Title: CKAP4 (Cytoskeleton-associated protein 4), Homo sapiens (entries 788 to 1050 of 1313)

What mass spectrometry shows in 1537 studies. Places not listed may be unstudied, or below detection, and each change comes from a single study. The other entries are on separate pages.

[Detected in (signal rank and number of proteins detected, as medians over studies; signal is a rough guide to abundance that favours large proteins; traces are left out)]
  jejunal enterocytes | #2100 of 6200 (1 study)
  T cells | #1700 of 4200 (6 studies, 1100 to 2700)
  B-ALL cells | #1200 of 1800 (1 study)
  SK-MEL-239 cells | #1900 of 4700 (1 study)
  NCI-H292 cells | #1200 of 2000 (1 study)
  cerebellum | #1700 of 3700 (3 studies, 1600 to 2200)
  carotid artery | #1300 of 2200 (1 study)
  dental plaque (microbial community with Homo sapiens) | #1400 of 2500 (1 study)
  substantia nigra | #2100 of 5000 (2 studies, 1600 to 2600)
  SK-MEL-2 cells | #2500 of 6600 (1 study)
  NUGC cells | #1500 of 2200 (1 study)
  CD34+ bone marrow cells | #2000 of 4100 (1 study)
  skin-derived mast cells | #2000 of 4100 (1 study)
  CD8+ T cells | #1400 of 2100 (1 study)
  HUVEC-CS cells | #2500 of 5900 (1 study)
  hippocampus | #2100 of 4200 (3 studies, 1300 to 2600)
  THP-1 cells (Homo sapiens with Semliki Forest virus) | #2300 of 4900 (1 study)
  PEER cells | #2000 of 3400 (1 study)
  CD4+CCR6+ T cells | #2500 of 5000 (1 study)
  Jurkat cells | #3000 of 7500 (8 studies, middle half 2100 to 3700)
  circulating osteoprogenitor cells | #1900 of 2900 (1 study)
  medulla oblongata | #1900 of 2900 (1 study)
  iPSC-derived microglia | #2000 of 3100 (3 studies, 1400 to 4300)
  LS174T cells | #2500 of 4700 (2 studies, 840 to 4100)
  peripheral blood leukocytes | #2300 of 4100 (1 study)
  frontal cortex | #2400 of 4100 (3 studies, 1800 to 4300)
  brainstem | #2400 of 4000 (1 study)
  CD4+ T cells | #3300 of 7700 (2 studies, 1200 to 5400)
  microglia | #3200 of 7200 (1 study)
  olfactory bulb | #2200 of 3300 (1 study)
  motor cortex | #2100 of 3000 (1 study)
  germinal vesicle oocytes | #3000 of 6000 (1 study)
  2-cell embryo | #3100 of 6100 (1 study)
  blood | #2300 of 3400 (1 study)
  MOLT-4 cells | #3100 of 6100 (1 study)
  parietal cortex | #2400 of 3700 (1 study)
  occipital cortex | #2600 of 3800 (1 study)
  K562 cells | #3700 of 7900 (4 studies, 1900 to 4500)
  blastocyst | #3200 of 5800 (1 study)
  NCI-H660 cells | #4100 of 9500 (1 study)
  temporal lobe | #2600 of 3800 (1 study)
  soleus muscle | #3000 of 4700 (2 studies, 2000 to 3900)
  leukemic stem/progenitor cells | #4000 of 7800 (1 study)
  memory T cells | #3400 of 5500 (1 study)
  MV4-11 cells | #4100 of 7400 (3 studies, 3500 to 4800)

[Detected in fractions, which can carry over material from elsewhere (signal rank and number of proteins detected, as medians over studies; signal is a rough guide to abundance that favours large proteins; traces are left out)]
  trophectoderm stem cells, nanovesicles | #4 of 2100 (1 study)
  myoblasts, membranes | #7 of 3000 (1 study)
  fibroblasts, mitochondria-enriched membranes | #11 of 3100 (1 study)
  adipocytes, mitochondria | #9 of 2000 (1 study)
  HEK293T cells, REEP5-positive ER membrane vesicles | #16 of 3700 (1 study)
  fibroblasts, mitochondria | #16 of 2300 (1 study)
  glioblastoma cells, mitochondria-associated membranes | #31 of 7500 (1 study)
  lung adenocarcinoma cell lines, membranes | #19 of 2200 (1 study)
  MRC-5 cells, membranes | #18 of 1800 (2 studies, 6 to 31)
  HUVEC, extracellular matrix deposit | #18 of 1700 (1 study)
  IMR-90 cells, insoluble fraction | #42 of 7300 (1 study)
  IMR-90 cells, lysosomes | #19 of 1300 (1 study)
  PC-3 cells, membranes | #43 of 4600 (1 study)
  fibroblasts, organelles (Homo sapiens with Murine respirovirus) | #52 of 6700 (1 study)
  fibroblasts, organelles | #52 of 6700 (1 study)
  engineered vascular tissue, soluble extract | #58 of 8100 (1 study)
  BJ fibroblasts, protein aggregates | #25 of 1500 (1 study)
  rhabdomyosarcoma cells, membranes | #44 of 4500 (1 study)
  U2OS cells, mitochondria | #31 of 2100 (1 study)
  vascular smooth muscle cells, extracellular matrix | #15 of 480 (1 study)
  RPE1 cells, chromatin | #48 of 4600 (1 study)
  umbilical vein endothelial cells, mitochondria | #40 of 2900 (1 study)
  kidney organoids, cellular fraction | #49 of 4100 (1 study)
  lung fibroblasts, extracellular matrix | #24 of 850 (1 study)
  HEK293T cells, SEC61b-positive ER membrane vesicles | #36 of 1700 (1 study)
  MDA-MB-231 cells, membranes | #58 of 4300 (1 study)
  fibroblasts, nucleus (Homo sapiens with Murine respirovirus) | #74 of 6600 (1 study)
  fibroblasts, nucleus | #77 of 6600 (1 study)
  metastatic melanoma tissue, extracellular vesicles | #75 of 6000 (1 study)
  NCI-H358 cells in decellularized lung scaffold, extracellular matrix extract (Homo sapiens with Rattus norvegicus) | #53 of 3000 (1 study)
  IMR-90 cells, soluble fraction | #84 of 7100 (1 study)
  Huh7 cells, cytoplasm | #83 of 5700 (1 study)
  melanoma cells, 40S ribosomal subunits | #24 of 460 (1 study)
  Ewing sarcoma xenograft tumors, plasma membrane (Homo sapiens with Mus musculus) | #54 of 1800 (1 study)
  virions (Human betaherpesvirus 5 with Homo sapiens) | #62 of 2300 (2 studies, 46 to 78)
  pancreatic cancer cell lines, nucleus | #72 of 2800 (1 study)
  endothelial cells, insoluble aggregate fraction | #13 of 90 (1 study)
  dermal fibroblasts, extracellular matrix | #52 of 1400 (1 study)
  iPSC-derived cardiac fibroblast matrix, decellularized extracellular matrix | #110 of 5700 (1 study)
  A549 cells, early endosomes (Homo sapiens with Influenza A virus) | #130 of 7400 (1 study)
  melanoma cells, 80S monosomes | #24 of 250 (1 study)
  SW1353 cells, ribosomes | #31 of 360 (1 study)
  breast, extracellular matrix | #38 of 540 (1 study)
  iPSC-derived cortical neurons, insoluble fraction | #96 of 3200 (1 study)
  RPE-1 cells, cell-derived extracellular matrix | #59 of 1200 (1 study)
  Caco-2 cells, membranes | #89 of 2600 (1 study)
  U2OS cells, mitochondria-enriched membranes | #110 of 3900 (1 study)
  HEK293 cells, mitochondria | #94 of 2900 (7 studies, 21 to 260)
  HEK293T cells, microsomes | #140 of 6400 (1 study)
  retinal pigment epithelium, mitochondria-enriched fraction | #120 of 4100 (1 study)
  LAPC-4 cells, extracellular vesicles | #140 of 5600 (1 study)
  skin, amyloid fibril extract | #78 of 1900 (1 study)
  umbilical vein endothelial cells, mitochondria (Homo sapiens with Acinetobacter baumannii) | #92 of 2600 (1 study)
  trophectoderm stem cells, cell surface | #58 of 1000 (1 study)
  melanoma cells, 60S ribosomal subunits | #26 of 200 (1 study)
  cancer-associated myofibroblasts, culture medium | #67 of 1000 (1 study)
  kidney organoids, extracellular matrix | #130 of 3500 (1 study)
  SK-BR-3 cells, membranes | #110 of 2500 (1 study)
  neuroblastoma xenograft, plasma membrane | #150 of 4300 (1 study)
  HEK293 cells, exported nanoparticle-condensate complexes | #120 of 2500 (1 study)
  MDA-MB-231 cells, mitochondria | #110 of 2100 (1 study)
  endothelial cell-pericyte junctions, cell-cell junctions | #59 of 630 (1 study)
  pancreatic cancer cell lines, cell surface | #140 of 3600 (1 study)
  dermal fibroblasts, microfibrils | #39 of 270 (1 study)
  SH-SY5Y cells, plasma membrane | #170 of 4600 (1 study)
  engineered vascular tissue, ECM-enriched extract (guanidine) | #220 of 7800 (1 study)
  trophectoderm stem cells, extracellular vesicles | #120 of 2300 (1 study)
  A549 cells, late endosomes (Homo sapiens with Influenza A virus) | #220 of 7200 (1 study)
  foreskin fibroblasts, cytoplasm | #200 of 5900 (1 study)
  HepG2 cells, mitochondria | #110 of 1700 (1 study)
  fetal cortex cerebroids, insoluble extracellular matrix fraction | #130 of 2500 (1 study)
  MDA-MB-231 cells, nucleus | #190 of 4600 (1 study)
  NCI-H358 tumoroids, extracellular matrix extract | #140 of 2500 (1 study)
  L363 cells, cell surface | #150 of 3000 (1 study)
  HEK293F cells, microsomes | #170 of 3500 (1 study)
  placenta, extracellular matrix | #96 of 1100 (1 study)
  HCT116 cells, membranes | #160 of 3100 (2 studies, 26 to 300)
  Huh7 cells, nucleus | #190 of 4200 (1 study)
  gastric mucus, mucus | #93 of 970 (1 study)
  HCT116 cells, mitochondria | #160 of 2700 (1 study)
  virions (Zaire ebolavirus with Homo sapiens) | #180 of 3300 (1 study)
  appendix, lysosome-enriched fraction | #140 of 2100 (1 study)
  HAP1 cells, mitochondria | #170 of 2700 (1 study)
  T47D cells, mitochondria | #150 of 2100 (1 study)
  hippocampus, lysis buffer extract | #210 of 4300 (1 study)
  HEK293T cells, lysosomes | #170 of 2700 (1 study)
  monocyte-derived macrophages, cell surface | #99 of 890 (1 study)
  iPSC-derived astrocytes, extracellular vesicles (Homo sapiens with JC polyomavirus) | #200 of 3600 (1 study)
  NGP cells, plasma membrane | #250 of 5500 (1 study)
  brain microvascular endothelial cells, extracellular vesicles | #180 of 2900 (1 study)
  HEK293 cells, soluble fraction | #230 of 4300 (1 study)
  omentum, extracellular matrix | #94 of 730 (1 study)
  induced pluripotent stem cells, mitochondria-enriched membranes | #210 of 3300 (1 study)
  glomerulus, cellular fraction | #170 of 2300 (1 study)
  stomach, ultrafiltrate below 10 kDa | #150 of 1700 (1 study)
  plasma cells, cell surface | #220 of 3500 (1 study)
  foreskin fibroblasts, nucleus | #250 of 4500 (1 study)
  placental mesenchymal stromal cells, extracellular vesicles | #120 of 880 (1 study)
  NB-EBC1 cells, plasma membrane | #280 of 5000 (1 study)
  retina, RIPA buffer extract | #280 of 4600 (1 study)
  carotid atherosclerotic plaque, extracellular vesicles | #140 of 1100 (1 study)
  NLF cells, plasma membrane | #280 of 4300 (1 study)
  H1299 cells, extracellular vesicles | #110 of 640 (1 study)
  SH-SY5Y cells, extracellular neuromelanin-like granules | #190 of 1900 (1 study)
  vascular smooth muscle cells, extracellular vesicles | #210 of 2300 (2 studies, 38 to 380)
  IMR-5 cells, plasma membrane | #300 of 4500 (1 study)
  liver, microsomes | #280 of 3800 (1 study)
  myeloma plasma cells, cell surface | #200 of 2000 (1 study)
  fibroblasts, ribosomes | #90 of 400 (1 study)
  DOK cells, migrasomes | #220 of 2300 (1 study)
  kidney tubulointerstitium, cellular fraction | #210 of 2000 (1 study)
  substantia nigra pars compacta, neuromelanin granules | #160 of 1200 (1 study)
  HEK293 cells, chromatin | #320 of 4500 (1 study)
  fetal cortex cerebroids, soluble ECM fraction | #260 of 2800 (1 study)
  ARPE-19 cells, late endosomes | #250 of 2400 (1 study)
  Huh7 cells, polysomes (Homo sapiens with Poliovirus) | #160 of 990 (1 study)
  HCT116 cells, nucleus | #290 of 3100 (4 studies, 69 to 490)
  U2OS cells, microtubule-enriched residue | #280 of 2800 (1 study)
  Kelly cells, plasma membrane | #300 of 3400 (1 study)
  Jurkat cells, nucleus | #230 of 1900 (1 study)
  H69AR cells, membranes | #150 of 830 (1 study)
  PC-3 cells, extracellular vesicles | #320 of 3600 (1 study)
  MCF7 cells, membrane and organelle fraction | #230 of 1800 (1 study)
  SUP-B15 cells, cell surface | #260 of 2300 (1 study)
  iPSC-derived motor neurons, synaptosomes | #320 of 3300 (1 study)
  SK-N-AS cells, plasma membrane | #360 of 4400 (1 study)
  endothelial cells, soluble fraction | #130 of 530 (1 study)
  ARPE-19 cells, early endosomes | #280 of 2600 (1 study)
  MCF-12F cells, mitochondria | #260 of 2100 (1 study)
  iPSC-derived astrocytes, extracellular vesicles | #340 of 3600 (1 study)
  HEK293T cells, mitoribosomes | #140 of 580 (1 study)
  MIA PaCa-2 cells, membranes | #270 of 2300 (1 study)
  cerebral cortex, microvessels | #460 of 6100 (1 study)
  NBL-S cells, plasma membrane | #410 of 4800 (1 study)
  MCF-7 cells, extracellular vesicles | #240 of 1500 (2 studies, 230 to 250)
  OVCAR-8 cells, cell surface | #220 of 1300 (1 study)
  HEK293T cells, mitochondria | #330 of 2800 (2 studies, 240 to 420)
  BEAS-2B cells, cytoplasm | #390 of 3800 (1 study)
  T24 cells, extracellular matrix | #190 of 880 (1 study)
  Huh7 cells, polysomes | #200 of 990 (1 study)
  pancreatic stellate cells, cell surface | #270 of 1800 (1 study)
  SK-N-BE(2)-C cells, plasma membrane | #450 of 4900 (1 study)
  HCT116 cells, cytoplasm | #340 of 2700 (1 study)
  HBEC34-KT cells, culture medium | #470 of 5000 (1 study)
  ascites, extracellular vesicles | #260 of 1500 (1 study)
  hippocampus, RIPA buffer extract | #440 of 4200 (1 study)
  HIPEC cells, extracellular vesicles (Homo sapiens with Human betaherpesvirus 5) | #320 of 2300 (1 study)
  RS4;11 cells, cell surface | #350 of 2600 (1 study)
  aortic valve, extracellular vesicles | #210 of 900 (1 study)
  mammary epithelial cells, ribosomes | #210 of 880 (1 study)
  RPE1 cells, DNA-protein cross-links | #350 of 2200 (1 study)
  BV-173 cells, cell surface | #390 of 2500 (1 study)
  fetal cortex cerebroids, cellular CHAPS-soluble fraction | #400 of 2700 (1 study)
  HEK293T cells, extracellular vesicles | #460 of 3400 (2 studies, 230 to 690)
  HEK293T cells, FUS droplets | #390 of 2400 (1 study)
  HEK293 cells, nucleoplasm | #490 of 3700 (2 studies, 210 to 770)
  HAP1 cells, nucleus | #400 of 2400 (1 study)
  MCF10A cells, extracellular vesicles | #260 of 1000 (1 study)
  SEM cells, cell surface | #400 of 2400 (1 study)
  PNT2 cells, membranes | #460 of 3000 (1 study)
  Huh7 cells, polysomes (Homo sapiens with Zika virus) | #260 of 960 (1 study)
  MDA-MB-231 cells, extracellular vesicles | #350 of 1800 (3 studies, 120 to 440)
  HEK293 cells, Sarkosyl-soluble fraction | #490 of 3300 (1 study)
  myeloma cell lines, cell surface | #250 of 850 (1 study)
  SH-SY5Y cells, mitochondria | #470 of 3000 (1 study)
  liver, low-speed pellet | #530 of 3600 (1 study)
  HIPEC cells, extracellular vesicles | #420 of 2200 (1 study)
  breast cancer bone metastatic cells, Dact1 condensates | #290 of 1100 (1 study)
  HF-TERT fibroblasts, cell surface (Homo sapiens with human cytomegalovirus) | #370 of 1700 (1 study)
  BLaER1 cells, chromatin | #620 of 4800 (1 study)
  SH-SY5Y cells, cell surface | #430 of 2300 (1 study)
  bronchial epithelial cells, mucus | #570 of 4000 (1 study)
  U2OS cells, chromatin | #550 of 3600 (2 studies, 250 to 850)
  BEAS-2B cells, nucleus | #550 of 3600 (1 study)
  HEK293F cells, nucleus | #660 of 5100 (1 study)
  KM12L4a cells, culture medium | #500 of 2700 (1 study)
  TOM-1 cells, cell surface | #460 of 2300 (1 study)
  glomerulus, extracellular matrix-enriched fraction | #310 of 1100 (1 study)
  spinal cord, synaptoneurosomes | #720 of 5500 (1 study)
  lung, extracellular vesicles | #420 of 1800 (1 study)
  16HBE14o- cells, microvesicles | #620 of 3800 (1 study)
  MDA-MB-231 cells, cytosol | #650 of 4200 (1 study)
  MM.1S cells, cell surface | #550 of 2900 (1 study)
  HEK293F cells, cytoplasm | #780 of 5700 (1 study)
  nasal epithelial cells, mucus | #660 of 4000 (1 study)
  N/TERT keratinocytes, cell surface | #580 of 2800 (1 study)
  U2OS cells, nucleus | #610 of 3100 (1 study)
  LNCaP cells, extracellular vesicles | #710 of 3800 (1 study)
  3D bone model, culture medium | #570 of 2300 (1 study)
  U2OS cells, mitochondrial membranes | #800 of 3600 (1 study)
  C-33 A cells, cytoplasm | #670 of 2300 (1 study)
  cerebral cortex, synaptoneurosomes | #1100 of 5400 (1 study)
  ARH-77 cells, cell surface | #730 of 2500 (1 study)
  NCCIT cells, membranes | #880 of 3400 (1 study)
  brain white matter, myelin | #1000 of 4600 (1 study)
  retina, lysis buffer extract | #1000 of 4400 (1 study)
  HUVEC, culture medium | #910 of 3100 (1 study)
  ASC52telo cells, extracellular vesicles | #1000 of 3700 (1 study)
  16HBE14o- cells, microvesicles (Homo sapiens with Mycobacteroides abscessus) | #1300 of 4500 (1 study)

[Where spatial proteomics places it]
  endoplasmic reticulum | MRC-5 cells, HFFF2 cells, U2OS cells, liver, HEK293 cells, SGBS adipocytes, THP-1 cells, iNeurons, A549 cells

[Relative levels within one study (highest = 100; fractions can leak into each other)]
  pleura cancer cell lines 100, central nervous system cancer cell lines 80, bone cancer cell lines 80, soft tissue cancer cell lines 66, down to haematopoietic and lymphoid cancer cell lines 10
  HBMEC/ciB cells crude membranes 100, hCMEC/D3 cells crude membranes 73, HBMEC/ciB cells plasma membrane 57, hCMEC/D3 cells plasma membrane 42
  fractions of HEK293 cells: crude membranes 100, plasma membrane 13, whole 13, cytosol 2
  HCC1569 cells 100, BT-549 cells 61, HCC70 cells 59, HCC1954 cells 38, down to HCC1187 cells 27
  MDA-MB-157 cells 100, CAL-51 cells 96, HCC38 cells 91, HCC1143 cells 73, down to BT-20 cells 51
  SUM185PE cells 100, MDA-MB-231 cells 47, BT-549 cells 36, MDA-MB-453 cells 25, down to HCC2157 cells 16
  neural progenitor cells 100, cortical neurons 97, induced pluripotent stem cells 46
  hepatic stellate cells 100, liver sinusoidal endothelial cells 38, hepatocytes 25, Kupffer cells 13
  foreskin fibroblasts 100, embryoid bodies 34, induced pluripotent stem cells 18
  induced pluripotent stem cells 100, RKO cells 89, HT-29 cells 43
  foreskin fibroblasts 100, embryoid bodies 39, embryonic stem cells 27
  foreskin fibroblasts 100, embryoid bodies 25, embryonic stem cells 23
  A-498 cells 100, ECRF24 cells 95, Caki-1 cells 59, ACHN cells 58, down to Caki-2 cells 33
  SUP-B15 cells cell surface 100, BV-173 cells cell surface 71, RS4;11 cells cell surface 70, SEM cells cell surface 54, down to BEL-1 cells cell surface 1
  OCI-AML3 cells 100, OCI-AML2 cells 16, U-937 cells 9, SIG-M5 cells 9, down to KG-1 cells 1
  RPMI-7951 cells 100, SK-MEL-3 cells 93, SK-MEL-1 cells 75, SH-4 cells 40, down to G-361 cells 28
  697 cells 100, Kasumi-2 cells 96, TANOUE cells 76, RCH-ACV cells 72, down to MOLT-17 cells 12
  SU.86.86 cells 100, TT cells 50, KYSE-270 cells 45, COR-L24 cells 30